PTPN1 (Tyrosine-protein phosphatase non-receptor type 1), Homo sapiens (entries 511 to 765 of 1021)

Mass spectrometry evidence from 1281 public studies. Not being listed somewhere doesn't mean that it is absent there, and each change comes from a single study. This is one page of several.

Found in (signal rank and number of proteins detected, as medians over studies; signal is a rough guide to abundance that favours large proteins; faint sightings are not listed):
* thrombus [no. 1200 of 2300 (1 study)]
* Caki-2 cells [no. 1400 of 3300 (1 study)]
* HCC1937 cells [no. 1500 of 4100 (1 study)]
* epidermis [no. 1100 of 2100 (2 studies)]
* 2102Ep cells [no. 1400 of 3200 (1 study)]
* trophectoderm-like cells [no. 2200 of 8600 (1 study)]
* gastric tumor stroma [no. 950 of 1500 (1 study)]
* LOUCY cells [no. 1500 of 3600 (1 study)]
* organotypic epidermis [no. 2000 of 6700 (1 study)]
* glioblastoma cells [no. 2000 of 6400 (5 studies, 740 to 2700)]
* MD55A3 cells [no. 2100 of 7700 (1 study)]
* foreskin fibroblasts [no. 2100 of 7200 (1 study)]
* breast [no. 2000 of 6600 (2 studies, 1700 to 2300)]
* SK-N-BE(2) cells [no. 2000 of 6600 (2 studies, 1500 to 2500)]
* HPB-ALL cells [no. 1400 of 3200 (1 study)]
* honeycomb cyst airway [no. 1500 of 3500 (1 study)]
* COR-L24 cells [no. 2300 of 8500 (1 study)]
* skull [no. 1600 of 4200 (2 studies, 760 to 2400)]
* NCI-H929 cells [no. 2300 of 8500 (1 study)]
* ACHN cells [no. 1400 of 3400 (1 study)]
* heart [no. 1500 of 3600 (2 studies, 1400 to 1600)]
* HL-60 cells [no. 1800 of 5400 (5 studies, 1100 to 2200)]
* aortic smooth muscle cells [no. 1800 of 5300 (1 study)]
* ALL-SIL cells [no. 1400 of 3300 (1 study)]
* enteroids [no. 2000 of 6300 (1 study)]
* thymus [no. 1400 of 3100 (1 study)]
* MDA-MB-415 cells [no. 1600 of 4000 (1 study)]
* prostate tumor orthograft (Homo sapiens with Mus musculus) [no. 1300 of 2700 (1 study)]
* neutrophils [no. 1400 of 2900 (5 studies, 1000 to 1800)]
* cytotrophoblast progenitor cells [no. 1400 of 2900 (1 study)]
* KCNR cells [no. 2400 of 8700 (1 study)]
* SK-N-SH cells [no. 1500 of 3300 (1 study)]
* iPSC-derived cardiomyocytes [no. 1700 of 4600 (8 studies, middle half 1500 to 2400)]
* epidermal keratinocytes [no. 1500 of 3400 (2 studies, 400 to 2500)]
* EOL-1 cells [no. 2000 of 5900 (1 study)]
* skin organoid epidermis [no. 2100 of 7100 (1 study)]
* skin tumor [no. 2100 of 6500 (1 study)]
* skin fibroblasts [no. 1700 of 4500 (6 studies, 1100 to 2400)]
* pancreatic ductal adenocarcinoma xenograft (Homo sapiens with Mus musculus) [no. 1400 of 2800 (1 study)]
* TT cells [no. 2300 of 8100 (1 study)]
* conventional CD4+ T cells [no. 1400 of 3000 (1 study)]
* HFF cells infected with parasites (Toxoplasma gondii with Homo sapiens) [no. 1600 of 4000 (1 study)]
* sonicate fluid [no. 1300 of 2700 (1 study)]
* OCI-AML5 cells [no. 2000 of 5900 (1 study)]
* EBC-1 cells [no. 1800 of 5000 (2 studies, 1300 to 2400)]
* Mast97 cells [no. 2400 of 8700 (1 study)]
* A549 cells (Homo sapiens with Severe acute respiratory syndrome coronavirus 2) [no. 1700 of 4500 (3 studies, 1100 to 2300)]
* NT2-D1 cells [no. 1800 of 4800 (1 study)]
* NBL-S cells [no. 1600 of 3900 (1 study)]
* oral squamous cell carcinoma [no. 1800 of 4600 (1 study)]
* naive pluripotent stem cells [no. 1700 of 4300 (1 study)]
* HEK293T cells (Homo sapiens with Severe acute respiratory syndrome coronavirus 2) [no. 1900 of 5200 (1 study)]
* ACH-3P cells [no. 1300 of 2600 (1 study)]
* PLB-985 cells [no. 2000 of 5900 (1 study)]
* HFF-1 cells (Homo sapiens with Monkeypox virus) [no. 1400 of 3000 (1 study)]
* IMR-90 cells [no. 2300 of 7500 (1 study)]
* RMG-1 cells [no. 1300 of 2500 (1 study)]
* A549-ACE2 cells [no. 2000 of 5700 (3 studies, 1000 to 2300)]
* U937 cells [no. 1900 of 5400 (6 studies, 1200 to 2400)]
* H1975 cells [no. 1500 of 3000 (1 study)]
* UMRC-2 cells [no. 1300 of 2400 (1 study)]
* Kasumi-1 cells [no. 1800 of 4500 (3 studies, 1600 to 1900)]
* LUHMES cells [no. 1800 of 4700 (2 studies, 1700 to 2000)]
* pancreatic tumor epithelium [no. 1500 of 3200 (1 study)]
* SK-N-SH cells (Homo sapiens with West Nile virus) [no. 1500 of 3200 (1 study)]
* H4 cells [no. 1900 of 5100 (1 study)]
* colon mucosa [no. 1800 of 4600 (2 studies, 1700 to 1900)]
* NLF cells [no. 1600 of 3600 (1 study)]
* anterior lens capsule [no. 2000 of 5500 (1 study)]
* kidney cortex [no. 1500 of 3100 (3 studies, 450 to 2300)]
* lung [no. 1600 of 3400 (9 studies, middle half 1400 to 1700)]
* dentate gyrus [no. 1900 of 4900 (1 study)]
* olfactory mucosa [no. 1600 of 3300 (1 study)]
* H292 cells [no. 1100 of 1700 (1 study)]
* Huh7 xenograft tumor (Homo sapiens with Mus musculus) [no. 1800 of 4400 (1 study)]
* UM-UC-3 cells [no. 1800 of 4100 (2 studies, 1600 to 1900)]
* RT-112 cells [no. 1400 of 2600 (1 study)]
* A549-ACE2 cells (Homo sapiens with Severe acute respiratory syndrome coronavirus 2) [no. 2100 of 5700 (3 studies, 1100 to 2300)]
* SK-N-SH cells (Homo sapiens with Japanese encephalitis virus) [no. 1500 of 3200 (1 study)]
* RPTEC/TERT1 cells [no. 1600 of 3300 (2 studies, 1400 to 1800)]
* C1R cells [no. 1300 of 2200 (1 study)]
* BT40 cells [no. 1900 of 4600 (1 study)]
* U1 cells (Homo sapiens with Human immunodeficiency virus 1) [no. 2200 of 6400 (1 study)]
* A2780 cells [no. 2400 of 7300 (3 studies, 1700 to 4500)]
* 3D bone model [no. 1600 of 3300 (1 study)]
* spleen [no. 1600 of 3200 (1 study)]
* HCT-15 cells [no. 2100 of 5900 (2 studies, 1400 to 2800)]
* peripheral blood leukocytes [no. 1800 of 4100 (1 study)]
* KGN cells [no. 1800 of 4100 (3 studies, 1200 to 2400)]
* 786-O cells [no. 1300 of 2200 (1 study)]
* UPMD2 cells [no. 1600 of 3200 (1 study)]
* HK-2 cells [no. 1900 of 4600 (2 studies, 1100 to 2700)]
* pancreatic β-like cell spheroids [no. 1400 of 2400 (1 study)]
* colorectal tumor [no. 2000 of 5100 (4 studies, 1400 to 2700)]
* LNCaP cells [no. 2200 of 6000 (7 studies, 1600 to 2700)]
* umbilical cord blood [no. 1300 of 2200 (1 study)]
* small airway [no. 1500 of 2600 (1 study)]
* low-grade serous ovarian carcinoma cell lines [no. 2100 of 5500 (1 study)]
* intestinal organoid monolayers (Homo sapiens with microbial community) [no. 2300 of 6300 (1 study)]
* iPS cells [no. 1800 of 3800 (4 studies, 1300 to 1900)]
* MKL-1 cells (Homo sapiens with Merkel cell polyomavirus) [no. 1800 of 3900 (1 study)]
* monocyte-derived dendritic cells [no. 1300 of 2100 (1 study)]
* iPSC-derived cardioids [no. 2000 of 4600 (1 study)]
* SUIT-2 cells [no. 1500 of 2500 (1 study)]
* A431/CCKBR cells [no. 1700 of 3500 (1 study)]
* coronary artery smooth muscle cells [no. 1800 of 3600 (2 studies, 1600 to 1900)]
* sputum [no. 1400 of 2200 (2 studies, 1300 to 1500)]
* kidney tubulointerstitium [no. 2400 of 6800 (1 study)]
* PEO1 cells [no. 2300 of 6300 (1 study)]
* OCI-AML3 cells [no. 2000 of 4300 (3 studies, 1600 to 2000)]
* hepatocytes [no. 2100 of 5200 (2 studies, 1800 to 2500)]
* CHP-212 cells [no. 1300 of 1900 (1 study)]
* H1688 cells [no. 1400 of 2200 (1 study)]
* cartilage chondrocytes [no. 1700 of 3100 (1 study)]
* Ramos cells [no. 2000 of 4500 (5 studies, 760 to 2300)]
* MUTZ-3 cells [no. 1900 of 4200 (1 study)]
* A549-ACE2 cells (Homo sapiens with Severe acute respiratory syndrome-related coronavirus) [no. 2300 of 5700 (1 study)]
* IMR-32 cells [no. 1700 of 3200 (1 study)]
* colon [no. 2000 of 4400 (6 studies, 1800 to 2800)]
* intrahepatic cholangiocarcinoma cell lines [no. 1600 of 2700 (1 study)]
* pancreatic stroma [no. 2200 of 5300 (1 study)]
* colon goblet cells [no. 2500 of 6800 (1 study)]
* pancreatic tumor stroma [no. 1300 of 1900 (1 study)]
* iPSC-derived cardiomyocyte differentiation culture [no. 2000 of 4400 (1 study)]
* bone marrow mesenchymal stromal cells [no. 2100 of 4800 (2 studies, 1500 to 2700)]
* pancreatic duct-like organoids [no. 2200 of 5200 (2 studies, 2000 to 2300)]
* lymphoma cell lines [no. 2900 of 9100 (1 study)]
* LGG275 astrocytoma cells [no. 2200 of 5300 (1 study)]
* adipose-derived stem cells [no. 1700 of 3100 (1 study)]
* thyroid gland [no. 2000 of 4100 (2 studies, 1600 to 2300)]
* ileum [no. 1800 of 3500 (1 study)]
* HEL cells [no. 2300 of 5500 (1 study)]
* heart left ventricle [no. 2600 of 6800 (2 studies, 1500 to 3600)]
* JJN-3 cells [no. 2900 of 8400 (1 study)]
* CD34+ bone marrow cells [no. 2000 of 4100 (1 study)]
* tumor [no. 2500 of 6200 (1 study)]
* cardiac microtissue [no. 1800 of 3300 (1 study)]
* metastatic tumor [no. 1500 of 2100 (1 study)]
* white matter [no. 2600 of 6900 (1 study)]
* exocrine pancreas parenchyma [no. 2500 of 5900 (1 study)]
* pelvis [no. 2400 of 5400 (1 study)]
* WM-266-4 cells [no. 1600 of 2500 (1 study)]
* adipocytes [no. 2000 of 3700 (2 studies, 920 to 3000)]
* pancreatic cancer cell lines [no. 1900 of 3500 (1 study)]
* blastocyst [no. 2400 of 5800 (1 study)]
* 92-1 cells [no. 1800 of 2900 (1 study)]
* patient-derived glioblastoma cells [no. 2100 of 4100 (1 study)]
* bronchoalveolar lavage fluid [no. 2200 of 4600 (1 study)]
* jejunal enteroids [no. 2700 of 6700 (1 study)]
* MKN cells [no. 1500 of 2200 (1 study)]
* pancreatic islets [no. 2700 of 6900 (1 study)]
* THP-1 cells (Homo sapiens with Mycobacterium marinum) [no. 1800 of 3100 (1 study)]
* myotubes [no. 2000 of 3700 (2 studies, 1100 to 2900)]
* myocardium [no. 2600 of 6000 (1 study)]
* Huh-7 Lunet cells [no. 1700 of 2700 (1 study)]
* vertebra [no. 2600 of 5700 (1 study)]
* blood [no. 2000 of 3400 (1 study)]
* hippocampal graft (Homo sapiens with Mus musculus) [no. 3000 of 7600 (1 study)]
* embryoid bodies [no. 2900 of 7200 (1 study)]
* low-grade serous ovarian cancer cells [no. 2000 of 3400 (1 study)]
* sperm [no. 2400 of 5000 (3 studies, 1400 to 2600)]
* nasal epithelium ALI culture [no. 2200 of 4300 (1 study)]
* thoracic aorta [no. 2800 of 6800 (1 study)]
* iPSC-derived midbrain progenitor cells [no. 2800 of 6700 (1 study)]
* nasal epithelium ALI culture (Homo sapiens with Severe acute respiratory syndrome coronavirus 2) [no. 2300 of 4300 (1 study)]
* brainstem organoids [no. 1900 of 3000 (1 study)]
* medulloblastoma [no. 3000 of 7700 (2 studies, 2800 to 3300)]
* epidermis of skin equivalent [no. 2100 of 3700 (1 study)]
* HD-MB03 cells [no. 2300 of 4300 (2 studies, 2100 to 2600)]
* hepatocyte-like cells [no. 2000 of 3300 (1 study)]
* cardiac organoids [no. 2600 of 5200 (2 studies, 2500 to 2600)]
* CA1 region of hippocampus [no. 2600 of 5300 (1 study)]
* soleus muscle [no. 2400 of 4700 (2 studies, 2200 to 2700)]
* left ventricle myocardium [no. 1900 of 2800 (1 study)]
* colorectal adenoma [no. 2600 of 5200 (2 studies, 2400 to 2800)]
* urinary bladder [no. 2400 of 4600 (1 study)]
* pancreas [no. 2900 of 6300 (2 studies, 2400 to 3300)]
* neuroepithelial stem cells [no. 2100 of 3200 (1 study)]
* craniopharyngioma [no. 2200 of 3600 (1 study)]
* articular chondrocytes [no. 3100 of 7200 (1 study)]
* diffuse intrinsic pontine glioma cells [no. 2100 of 3300 (1 study)]
* dental pulp stem cells [no. 2400 of 4400 (1 study)]
* medulloblastoma tumor [no. 3400 of 8300 (1 study)]
* Expi293F cells [no. 2200 of 3400 (1 study)]
* kidney organoids [no. 2400 of 4200 (1 study)]
* carotid atherosclerotic plaque [no. 2500 of 4400 (1 study)]
* transplanted colon organoids [no. 2600 of 4700 (1 study)]
* imBMEP-A cells [no. 2200 of 3500 (1 study)]
* frontal lobe [no. 2000 of 2900 (1 study)]
* BeWo b30 cells [no. 2400 of 4000 (1 study)]
* bone marrow mesenchymal progenitor cells [no. 2200 of 3500 (1 study)]
* liver [no. 2600 of 4900 (14 studies, middle half 2000 to 3200)]
* prostate cancer organoids [no. 3200 of 7100 (1 study)]
* exocrine pancreas [no. 3100 of 6700 (1 study)]
* Tig120 fibroblasts [no. 2200 of 3500 (1 study)]
* colon submucosa/wall [no. 2100 of 3000 (1 study)]
* SeAx cells [no. 2300 of 3500 (1 study)]
* VL-17A cells [no. 3000 of 6100 (1 study)]
* teratoma [no. 2200 of 3400 (1 study)]
* UPMM3 cells [no. 2200 of 3200 (1 study)]
* VCaP cells [no. 3100 of 6300 (2 studies, 2600 to 3600)]
* left ventricle [no. 2800 of 5000 (5 studies, 1600 to 3300)]
* nasal mucosa [no. 2500 of 4000 (1 study)]
* brain [no. 3000 of 5700 (2 studies, 2600 to 3400)]
* hippocampus [no. 2700 of 4700 (2 studies, 2500 to 2900)]
* colon organoids [no. 3400 of 7500 (1 study)]
* left atrium [no. 2900 of 5300 (1 study)]
* skeletal muscle [no. 2700 of 4700 (3 studies, 2200 to 3000)]
* right atrium [no. 2900 of 5200 (2 studies, 2800 to 2900)]
* occipital artery [no. 2600 of 4200 (1 study)]
* choroid plexus organoids [no. 3200 of 6300 (1 study)]
* ABC-1 cells [no. 2300 of 3300 (1 study)]
* kidney tubules [no. 2800 of 5000 (1 study)]
* aortic valve [no. 2500 of 3800 (1 study)]
* right atrial appendage [no. 2500 of 3900 (1 study)]
* femoral artery [no. 2500 of 3600 (1 study)]
* vertebra bone marrow [no. 3000 of 5400 (1 study)]
* differentiated neural progenitor cells [no. 3200 of 5900 (1 study)]
* synovial fibroblasts [no. 3200 of 6000 (1 study)]
* interventricular septum [no. 3100 of 5400 (1 study)]
* prefrontal cortex [no. 3900 of 8500 (1 study)]
* intestinal epithelial cell monolayers [no. 3200 of 5500 (1 study)]
* AMO-1 cells [no. 3100 of 5300 (1 study)]
* LP-1 cells [no. 4100 of 8100 (1 study)]
* entorhinal cortex [no. 3200 of 4800 (1 study)]
* pelvis bone marrow [no. 3500 of 5500 (1 study)]
* HFFF-TERT fibroblasts (Homo sapiens with human cytomegalovirus) [no. 3600 of 5800 (1 study)]
* jejunal enterocytes [no. 3700 of 6200 (1 study)]
* substantia nigra [no. 3400 of 5200 (1 study)]
* OPM-2 cells [no. 4300 of 8100 (1 study)]
* temporal cortex [no. 3600 of 5300 (1 study)]
* jejunal mucosa [no. 4000 of 6400 (1 study)]
* cerebral cortex [no. 4000 of 6200 (2 studies, 3500 to 4500)]

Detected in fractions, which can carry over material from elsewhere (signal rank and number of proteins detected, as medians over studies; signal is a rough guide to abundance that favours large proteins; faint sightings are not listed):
* HEK293T cells, REEP5-positive ER membrane vesicles [no. 57 of 3700 (1 study)]
* P493-6 cells, membranes [no. 94 of 2700 (1 study)]
* SHEP21N cells, membranes [no. 110 of 3200 (1 study)]
* K562 cells, lysosomal insoluble fraction [no. 190 of 3600 (1 study)]
* K562 cells, lysosomes [no. 220 of 3700 (1 study)]
* HEK293T cells, SEC61b-positive ER membrane vesicles [no. 160 of 1700 (1 study)]
* N/TERT keratinocytes, cell surface [no. 210 of 2800 (1 study)]
* MCF7 cells, nucleus [no. 140 of 980 (1 study)]
* PNT2 cells, membranes [no. 260 of 3000 (1 study)]
* Caco-2 cells, membranes [no. 250 of 2600 (1 study)]
* K562 cells, mitochondria insoluble fraction [no. 280 of 2700 (1 study)]
* IMR-5 cells, plasma membrane [no. 410 of 4500 (1 study)]
* SK-BR-3 cells, membranes [no. 310 of 2500 (1 study)]
* glioblastoma cells, mitochondria-associated membranes [no. 540 of 7500 (1 study)]
* HEK293T cells, gel filtration complex fractions [no. 250 of 1500 (1 study)]
* MDA-MB-231 cells, membranes [no. 430 of 4300 (1 study)]
* PC-3 cells, membranes [no. 440 of 4600 (1 study)]
* lung adenocarcinoma cell lines, membranes [no. 310 of 2200 (1 study)]
* HEK293T cells, microsomes [no. 540 of 6400 (1 study)]
* SH-SY5Y cells, plasma membrane [no. 500 of 4600 (1 study)]
* fibroblasts, organelles [no. 620 of 6700 (1 study)]
* trophectoderm stem cells, nanovesicles [no. 350 of 2100 (1 study)]